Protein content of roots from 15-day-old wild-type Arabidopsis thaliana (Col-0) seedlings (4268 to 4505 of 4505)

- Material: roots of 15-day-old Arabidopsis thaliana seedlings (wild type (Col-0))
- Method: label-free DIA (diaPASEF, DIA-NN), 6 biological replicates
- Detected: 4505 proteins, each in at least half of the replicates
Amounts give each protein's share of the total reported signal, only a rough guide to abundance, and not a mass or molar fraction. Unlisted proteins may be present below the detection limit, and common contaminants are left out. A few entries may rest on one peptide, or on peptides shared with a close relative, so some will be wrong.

| symbol | protein name | amount (ppm) | seen in |
| --- | --- | --- | --- |
| CURT1B | Protein CURVATURE THYLAKOID 1B, chloroplastic | 8.2 | 6/6 |
| LHCB3 | Chlorophyll a-b binding protein 3, chloroplastic | 8.1 | 5/6 |
| FSD3 | Superoxide dismutase [Fe] 3, chloroplastic | 8.1 | 6/6 |
| RH39 | DEAD-box ATP-dependent RNA helicase 39 | 8.1 | 6/6 |
| MRS2-11 | Magnesium transporter MRS2-11, chloroplastic | 8.1 | 6/6 |
| TOC33 | Translocase of chloroplast 33, chloroplastic | 8.1 | 6/6 |
| TH1 | Thiamine biosynthetic bifunctional enzyme TH1, chloroplastic | 8 | 6/6 |
| RPT2 | Root phototropism protein 2 | 8 | 6/6 |
| SBT1.3 | Subtilisin-like protease SBT1.3 | 8 | 6/6 |
| PSAE2 | Photosystem I reaction center subunit IV B, chloroplastic | 8 | 6/6 |
| PTC52 | Protochlorophyllide-dependent translocon component 52, chloroplastic | 8 | 6/6 |
| DEGP8 | Protease Do-like 8, chloroplastic | 7.9 | 6/6 |
| MRF2 | MA3 DOMAIN-CONTAINING TRANSLATION REGULATORY FACTOR 2 | 7.9 | 6/6 |
| ADT3 | Arogenate dehydratase 3, chloroplastic | 7.9 | 6/6 |
| SYCO | Cysteine--tRNA ligase, chloroplastic/mitochondrial | 7.9 | 5/6 |
| At1g29670 | GDSL esterase/lipase At1g29670 | 7.8 | 6/6 |
| BIM2 | Transcription factor BIM2 | 7.8 | 6/6 |
| PME22 | Putative pectinesterase/pectinesterase inhibitor 22 | 7.8 | 6/6 |
| rpl20 | Large ribosomal subunit protein bL20c | 7.7 | 6/6 |
| PMEI7 | Pectinesterase inhibitor 7 | 7.7 | 6/6 |
| APP2 | Aminopeptidase P2 | 7.7 | 4/6 |
| S-ACP-DES2/S-ACP-DES4 | Stearoyl-[acyl-carrier-protein] 9-desaturase 2, chloroplastic | 7.7 | 3/6 |
| RIN4 | RPM1-interacting protein 4 | 7.6 | 6/6 |
| PEP | RNA-binding KH domain-containing protein PEPPER | 7.6 | 6/6 |
| EXLB1 | Expansin-like B1 | 7.5 | 6/6 |
| ARC6 | Protein ACCUMULATION AND REPLICATION OF CHLOROPLASTS 6, chloroplastic | 7.5 | 6/6 |
| NUDT26 | Nudix hydrolase 26, chloroplastic | 7.5 | 6/6 |
| CCR4-4 | Carbon catabolite repressor protein 4 homolog 4 | 7.5 | 6/6 |
| RHON1 | Rho-N domain-containing protein 1, chloroplastic | 7.5 | 6/6 |
| GLO3 | Peroxisomal (S)-2-hydroxyacid oxidase GLO3 | 7.5 | 6/6 |
| FTSHI2 | Probable inactive ATP-dependent zinc metalloprotease FTSHI 2, chloroplastic | 7.5 | 5/6 |
| PBL27 | Serine/threonine-protein kinase PBL27 | 7.4 | 4/6 |
| DTX46 | Protein DETOXIFICATION 46, chloroplastic | 7.4 | 6/6 |
| PAH1 | Phosphatidate phosphatase PAH1 | 7.4 | 5/6 |
| VPS28-1 | Vacuolar protein sorting-associated protein 28 homolog 1 | 7.3 | 5/6 |
| PER11 | Peroxidase 11 | 7.3 | 6/6 |
| FTCD-L | Formiminotransferase cyclodeaminase-like protein | 7.3 | 3/6 |
| PDP1 | PWWP domain-containing protein 1 | 7.3 | 6/6 |
| JAL41 | Jacalin-related lectin 41 | 7.3 | 6/6 |
| LRX4 | Leucine-rich repeat extensin-like protein 4 | 7.2 | 3/6 |
| atpE | ATP synthase epsilon chain, chloroplastic | 7.2 | 6/6 |
| EMB2247 | Valine--tRNA ligase, chloroplastic/mitochondrial 2 | 7.2 | 6/6 |
| KNAT4 | Homeobox protein knotted-1-like 4 | 7.2 | 4/6 |
| CM3 | Chorismate mutase 3, chloroplastic | 7.2 | 5/6 |
| LSG1-2 | GTPase LSG1-2 | 7.2 | 6/6 |
| psbE | Cytochrome b559 subunit alpha | 7.2 | 6/6 |
| STR4 | Rhodanese-like domain-containing protein 4, chloroplastic | 7.1 | 5/6 |
| FTSH1 | ATP-dependent zinc metalloprotease FTSH 1, chloroplastic | 7.1 | 6/6 |
| MLO1 | MLO-like protein 1 | 7.1 | 6/6 |
| At2g39750 | Probable methyltransferase PMT11 | 7.1 | 6/6 |
| BTAF1 | TATA-binding protein-associated factor BTAF1 | 7.1 | 5/6 |
| CUV | Pre-mRNA-splicing factor ATP-dependent RNA helicase DEAH7 | 7.1 | 6/6 |
| SOQ1 | Protein SUPPRESSOR OF QUENCHING 1, chloroplastic | 7.1 | 5/6 |
| CUL3B | Cullin-3B | 7.1 | 5/6 |
| At1g27900 | Probable pre-mRNA-splicing factor ATP-dependent RNA helicase DEAH4 | 7 | 6/6 |
| PHT4;4 | Ascorbate transporter, chloroplastic | 7 | 6/6 |
| CSP41B | Chloroplast stem-loop binding protein of 41 kDa b, chloroplastic | 7 | 6/6 |
| At3g54980 | Pentatricopeptide repeat-containing protein At3g54980, mitochondrial | 7 | 6/6 |
| PAP7/PAP17 | Purple acid phosphatase 7 | 7 | 5/6 |
| MBP1 | Myrosinase-binding protein 1 | 7 | 4/6 |
| URT1 | UTP:RNA uridylyltransferase 1 | 7 | 6/6 |
| THO2 | THO complex subunit 2 | 6.9 | 6/6 |
| At1g61730 | Probable transcription factor At1g61730 | 6.9 | 5/6 |
| PURU2 | Formyltetrahydrofolate deformylase 2, mitochondrial | 6.8 | 4/6 |
| LHCA3 | Photosystem I chlorophyll a/b-binding protein 3-1, chloroplastic | 6.7 | 5/6 |
| PNSB5 | Photosynthetic NDH subunit of subcomplex B 5, chloroplastic | 6.7 | 4/6 |
| PSB27-1 | Photosystem II repair protein PSB27-H1, chloroplastic | 6.7 | 5/6 |
| PAB | Protein IN CHLOROPLAST ATPASE BIOGENESIS, chloroplastic | 6.7 | 6/6 |
| PTAC14 | Protein PLASTID TRANSCRIPTIONALLY ACTIVE 14 | 6.6 | 6/6 |
| NPF5.11 | Protein NRT1/ PTR FAMILY 5.11 | 6.6 | 6/6 |
| ABCB26 | ABC transporter B family member 26, chloroplastic | 6.6 | 4/6 |
| OCT5 | Organic cation/carnitine transporter 5 | 6.6 | 6/6 |
| PUB41 | U-box domain-containing protein 41 | 6.6 | 6/6 |
| BCA1 | Beta carbonic anhydrase 1, chloroplastic | 6.5 | 5/6 |
| KAKU4 | Protein KAKU4 | 6.5 | 4/6 |
| At2g29340 | Tropinone reductase homolog At2g29340 | 6.5 | 6/6 |
| KU70 | ATP-dependent DNA helicase 2 subunit KU70 | 6.5 | 6/6 |
| TMK1 | Receptor protein kinase TMK1 | 6.5 | 6/6 |
| UGT71C4 | Flavonol 3-O-glucosyltransferase UGT71C4 | 6.4 | 6/6 |
| NBR1 | Protein NBR1 homolog | 6.4 | 4/6 |
| At5g24010 | Probable receptor-like protein kinase At5g24010 | 6.3 | 5/6 |
| NAT5 | Nucleobase-ascorbate transporter 5 | 6.3 | 4/6 |
| LHCB4.2 | Chlorophyll a-b binding protein CP29.2, chloroplastic | 6.2 | 5/6 |
| NUF2 | Kinetochore protein NUF2 homolog | 6.2 | 5/6 |
| DMP3 | Protein DMP3 | 6.2 | 5/6 |
| SBP3 | Selenium-binding protein 3 | 6.2 | 6/6 |
| GAPA2 | Glyceraldehyde-3-phosphate dehydrogenase GAPA2, chloroplastic | 6.1 | 5/6 |
| At4g24730 | Manganese-dependent ADP-ribose/CDP-alcohol diphosphatase | 6.1 | 6/6 |
| IPMS2 | 2-isopropylmalate synthase 2, chloroplastic | 6.1 | 6/6 |
| ISPE | 4-diphosphocytidyl-2-C-methyl-D-erythritol kinase, chloroplastic | 6 | 6/6 |
| PORB | Protochlorophyllide reductase B, chloroplastic | 6 | 6/6 |
| PDK | [Pyruvate dehydrogenase (acetyl-transferring)] kinase, mitochondrial | 6 | 6/6 |
| RDL4 | Probable cysteine protease RDL4 | 6 | 4/6 |
| At3g02730 | Thioredoxin F1, chloroplastic | 6 | 6/6 |
| MEE14 | CCG-binding protein 1 | 5.9 | 6/6 |
| ABCG2 | ABC transporter G family member 2 | 5.9 | 3/6 |
| TRO | Protein TRAUCO | 5.9 | 6/6 |
| IDN2 | Protein INVOLVED IN DE NOVO 2 | 5.9 | 6/6 |
| PEX19-1 | Peroxisome biogenesis protein 19-1 | 5.9 | 6/6 |
| CML21 | Probable calcium-binding protein CML21 | 5.9 | 4/6 |
| FY | Flowering time control protein FY | 5.9 | 6/6 |
| CHX17 | Cation/H(+) antiporter 17 | 5.9 | 3/6 |
| LSM1B | Sm-like protein LSM1B | 5.8 | 6/6 |
| CER3 | Very-long-chain aldehyde decarbonylase CER3 | 5.8 | 6/6 |
| MED26C | Probable mediator of RNA polymerase II transcription subunit 26c | 5.8 | 5/6 |
| At4g06599 | Ubiquitin-like domain-containing CTD phosphatase | 5.8 | 6/6 |
| PAP29 | Probable inactive purple acid phosphatase 29 | 5.8 | 5/6 |
| At1g17220 | Translation initiation factor IF-2, chloroplastic | 5.8 | 6/6 |
| IGMT4 | Indole glucosinolate O-methyltransferase 4 | 5.7 | 5/6 |
| TPS19 | Terpenoid synthase 19 | 5.7 | 6/6 |
| GDH3 | Glycine cleavage system H protein 3, mitochondrial | 5.7 | 5/6 |
| OPT3 | Oligopeptide transporter 3 | 5.7 | 5/6 |
| MOS2 | Protein MOS2 | 5.7 | 5/6 |
| MFDR | NADPH:adrenodoxin oxidoreductase, mitochondrial | 5.7 | 5/6 |
| BRN2 | RNA-binding protein BRN2 | 5.7 | 6/6 |
| PSBQ2 | Oxygen-evolving enhancer protein 3-2, chloroplastic | 5.7 | 4/6 |
| CS26 | S-sulfo-L-cysteine synthase (O-acetyl-L-serine-dependent), chloroplastic | 5.6 | 5/6 |
| CYP97B3 | Cytochrome P450 97B3, chloroplastic | 5.6 | 6/6 |
| APC7 | Anaphase-promoting complex subunit 7 | 5.5 | 6/6 |
| PAM71-HL | Protein PAM71-homolog, chloroplastic | 5.5 | 6/6 |
| ADF8 | Actin-depolymerizing factor 8 | 5.5 | 5/6 |
| IMPA9 | Importin subunit alpha-9 | 5.5 | 3/6 |
| PSAL | Photosystem I reaction center subunit XI, chloroplastic | 5.5 | 4/6 |
| RH22 | DEAD-box ATP-dependent RNA helicase 22 | 5.4 | 6/6 |
| At5g56590 | Glucan endo-1,3-beta-glucosidase 13 | 5.3 | 6/6 |
| At1g09390 | GDSL esterase/lipase At1g09390 | 5.3 | 6/6 |
| CIPK21 | CBL-interacting serine/threonine-protein kinase 21 | 5.2 | 3/6 |
| FTSH8 | ATP-dependent zinc metalloprotease FTSH 8, chloroplastic | 5.2 | 6/6 |
| At1g54780 | UPF0603 protein At1g54780, chloroplastic | 5.2 | 6/6 |
| RPL35 | Large ribosomal subunit protein bL35c | 5.2 | 6/6 |
| ATTI6 | Defensin-like protein 197 | 5.2 | 6/6 |
| APG3 | Peptide chain release factor APG3, chloroplastic | 5.2 | 6/6 |
| psaA | Photosystem I P700 chlorophyll a apoprotein A1 | 5.2 | 5/6 |
| AGP30 | Non-classical arabinogalactan protein 30 | 5.2 | 4/6 |
| POSF21 | Probable transcription factor PosF21 | 5.1 | 6/6 |
| rpl22 | Large ribosomal subunit protein uL22c | 5.1 | 6/6 |
| TPT | Triose phosphate/phosphate translocator TPT, chloroplastic | 5.1 | 5/6 |
| ABCG31 | ABC transporter G family member 31 | 5 | 4/6 |
| At5g14450 | GDSL esterase/lipase At5g14450 | 5 | 6/6 |
| HTH | Protein HOTHEAD | 5 | 6/6 |
| PKSA | Type III polyketide synthase A | 5 | 5/6 |
| NTMC2T6.1 | C2 domain-containing protein At1g53590 | 5 | 6/6 |
| MAD1 | Mitotic spindle checkpoint protein MAD1 | 5 | 6/6 |
| MURE | UDP-N-acetylmuramoyl-L-alanyl-D-glutamate--2,6-diaminopimelate ligase MurE homolog, chloroplastic | 5 | 6/6 |
| MLO6 | MLO-like protein 6 | 4.9 | 5/6 |
| GFT1 | GDP-fucose transporter 1 | 4.8 | 6/6 |
| HHL1 | Protein HHL1, chloroplastic | 4.7 | 6/6 |
| ALB3 | Inner membrane protein ALBINO3, chloroplastic | 4.7 | 6/6 |
| PMI1 | Protein PLASTID MOVEMENT IMPAIRED 1 | 4.7 | 5/6 |
| ALAAT2 | Alanine aminotransferase 2, mitochondrial | 4.7 | 6/6 |
| TATA | Sec-independent protein translocase protein TATA, chloroplastic | 4.6 | 4/6 |
| CHER1 | Choline transporter protein 1 | 4.6 | 6/6 |
| THIC | Phosphomethylpyrimidine synthase, chloroplastic | 4.6 | 6/6 |
| MORF9 | Multiple organellar RNA editing factor 9, chloroplastic | 4.6 | 6/6 |
| AOR | NADPH-dependent alkenal/one oxidoreductase, chloroplastic | 4.6 | 6/6 |
| HPR | Glycerate dehydrogenase HPR, peroxisomal | 4.6 | 4/6 |
| JJJ1 | DNAJ protein JJJ1 homolog | 4.5 | 6/6 |
| LACS1 | Long chain acyl-CoA synthetase 1 | 4.5 | 6/6 |
| rpl23-A | Large ribosomal subunit protein uL23cz/uL23cy | 4.5 | 3/6 |
| At5g45920 | GDSL esterase/lipase At5g45920 | 4.5 | 3/6 |
| ASN1 | Asparagine synthetase [glutamine-hydrolyzing] 1 | 4.5 | 4/6 |
| DEGP1 | Protease Do-like 1, chloroplastic | 4.5 | 5/6 |
| AHL10 | AT-hook motif nuclear-localized protein 10 | 4.4 | 5/6 |
| At2g25620 | Probable protein phosphatase 2C 22 | 4.4 | 3/6 |
| FMOGS-OX3 | Flavin-containing monooxygenase FMO GS-OX3 | 4.4 | 6/6 |
| RP1 | Pyruvate, phosphate dikinase regulatory protein 1, chloroplastic | 4.4 | 6/6 |
| At5g66910 | Probable disease resistance protein At5g66910 | 4.3 | 4/6 |
| HMA1 | Probable cadmium/zinc-transporting ATPase HMA1, chloroplastic | 4.3 | 6/6 |
| CYP89A2 | Cytochrome P450 89A2 | 4.3 | 4/6 |
| JAL44 | Jacalin-related lectin 44 | 4.3 | 3/6 |
| PME16 | Probable pectinesterase/pectinesterase inhibitor 16 | 4.2 | 6/6 |
| OEP21B | Outer envelope pore protein 21B, chloroplastic | 4.2 | 3/6 |
| At1g10310 | NADPH-dependent pterin aldehyde reductase | 4.2 | 3/6 |
| PDF1 | Protodermal factor 1 | 4.2 | 6/6 |
| At3g05180 | GDSL esterase/lipase At3g05180 | 4.1 | 3/6 |
| GLYR2 | Glyoxylate/succinic semialdehyde reductase 2, chloroplastic | 4.1 | 4/6 |
| FLAP1 | FLUCTUATING-LIGHT-ACCLIMATION protein 1, chloroplastic | 4.1 | 5/6 |
| At4g03120 | U1 small nuclear ribonucleoprotein C | 4.1 | 5/6 |
| HCF244 | Protein HIGH CHLOROPHYLL FLUORESCENCE PHENOTYPE 244, chloroplastic | 4 | 5/6 |
| CEL1 | Endoglucanase 8 | 4 | 6/6 |
| BHLH3 | Transcription factor bHLH3 | 3.9 | 6/6 |
| MENB | 1,4-dihydroxy-2-naphthoyl-CoA synthase, peroxisomal | 3.9 | 4/6 |
| KINB1 | SNF1-related protein kinase regulatory subunit beta-1 | 3.9 | 6/6 |
| PDF1B | Peptide deformylase 1B, chloroplastic/mitochondrial | 3.8 | 6/6 |
| PRFB1 | Peptide chain release factor PrfB1, chloroplastic | 3.8 | 6/6 |
| At1g43560 | Thioredoxin Y2, chloroplastic | 3.8 | 6/6 |
| RD22 | BURP domain protein RD22 | 3.7 | 4/6 |
| RPH8A/RPP8/RPP8L4 | Disease resistance protein RPH8A | 3.7 | 4/6 |
| KCS4 | 3-ketoacyl-CoA synthase 4 | 3.6 | 3/6 |
| NFYB2 | Nuclear transcription factor Y subunit B-2 | 3.6 | 4/6 |
| LHCB2.2/LHCB2.1/LHCB2.4 | Chlorophyll a-b binding protein 2.2, chloroplastic | 3.5 | 3/6 |
| PSAE1 | Photosystem I reaction center subunit IV A, chloroplastic | 3.4 | 6/6 |
| LPA1 | Protein LOW PSII ACCUMULATION 1, chloroplastic | 3.4 | 5/6 |
| PTAC2 | Pentatricopeptide repeat-containing protein At1g74850, chloroplastic | 3.4 | 6/6 |
| At5g67130 | PI-PLC X domain-containing protein At5g67130 | 3.3 | 4/6 |
| LHCA4 | Chlorophyll a-b binding protein 4, chloroplastic | 3.3 | 3/6 |
| CFBP1 | Fructose-1,6-bisphosphatase 1, chloroplastic | 3.2 | 4/6 |
| STR11 | Rhodanese-like domain-containing protein 11, chloroplastic | 3.2 | 4/6 |
| RAF1.1 | Rubisco accumulation factor 1.1, chloroplastic | 3.2 | 6/6 |
| LTO1 | Thiol-disulfide oxidoreductase LTO1 | 3.2 | 6/6 |
| PER10 | Peroxidase 10 | 3.1 | 3/6 |
| ZIP11 | Zinc transporter 11 | 3.1 | 3/6 |
| FAD6 | Omega-6 fatty acid desaturase, chloroplastic | 3.1 | 4/6 |
| CRA1 | 12S seed storage protein CRA1 | 3 | 3/6 |
| LAX1 | Auxin transporter-like protein 1 | 3 | 3/6 |
| CYP28 | Peptidyl-prolyl cis-trans isomerase CYP28, chloroplastic | 2.9 | 5/6 |
| CYS5 | Cysteine proteinase inhibitor 5 | 2.9 | 5/6 |
| LTD | Protein LHCP TRANSLOCATION DEFECT | 2.8 | 4/6 |
| KEA3 | K(+) efflux antiporter 3, chloroplastic | 2.7 | 6/6 |
| KAT1 | 3-ketoacyl-CoA thiolase 1, peroxisomal | 2.7 | 3/6 |
| REC3 | Protein REDUCED CHLOROPLAST COVERAGE 3 | 2.7 | 6/6 |
| PLSP1 | Chloroplast processing peptidase | 2.6 | 3/6 |
| At4g05090 | Putative 3'(2'),5'-bisphosphate nucleotidase, mitochondrial | 2.6 | 5/6 |
| ChlADR2 | NADPH-dependent aldehyde reductase 2, chloroplastic | 2.6 | 6/6 |
| DCL | Protein DCL homolog, chloroplastic | 2.4 | 6/6 |
| TGG1 | Myrosinase 1 | 2.3 | 3/6 |
| MET1 | Protein MET1, chloroplastic | 2.3 | 5/6 |
| PIN7 | Auxin efflux carrier component 7 | 2.3 | 4/6 |
| SKL2 | Probable inactive shikimate kinase like 2, chloroplastic | 2.3 | 5/6 |
| PORC | Protochlorophyllide reductase C, chloroplastic | 2.2 | 4/6 |
| PSB28 | Photosystem II reaction center PSB28 protein, chloroplastic | 2.2 | 3/6 |
| PTAC7 | Protein PLASTID TRANSCRIPTIONALLY ACTIVE 7 | 2.2 | 4/6 |
| MGD1 | Monogalactosyldiacylglycerol synthase 1, chloroplastic | 2.1 | 5/6 |
| PGR5 | Protein PROTON GRADIENT REGULATION 5, chloroplastic | 2.1 | 5/6 |
| PSA3 | Photosystem I assembly factor PSA3, chloroplastic | 2 | 5/6 |
| STR10 | Rhodanese-like domain-containing protein 10 | 2 | 4/6 |
| ISA1 | Isoamylase 1, chloroplastic | 1.9 | 6/6 |
| CYP37 | Peptidyl-prolyl cis-trans isomerase CYP37, chloroplastic | 1.7 | 4/6 |
| RGXT2/RGXT1 | UDP-D-xylose:L-fucose alpha-1,3-D-xylosyltransferase | 1.7 | 3/6 |
| PRORP1 | Proteinaceous RNase P 1, chloroplastic/mitochondrial | 1.6 | 3/6 |
| NRPB9B | DNA-directed RNA polymerases II, IV and V subunit 9B | 1.5 | 4/6 |
| APXT | L-ascorbate peroxidase T, chloroplastic | 1.4 | 3/6 |
| ARPC1A | Actin-related protein 2/3 complex subunit 1A | 1.4 | 4/6 |
| psaC | Photosystem I iron-sulfur center | 1.4 | 4/6 |
| EMB2750 | Pentatricopeptide repeat-containing protein At3g06430, chloroplastic | 1.2 | 3/6 |
| PSRP5 | Large ribosomal subunit protein cL37 | 1.2 | 3/6 |
| LPA3 | Protein LPA3 | 1.1 | 3/6 |
| At4g29670 | Thioredoxin-like 2-2, chloroplastic | 1.1 | 3/6 |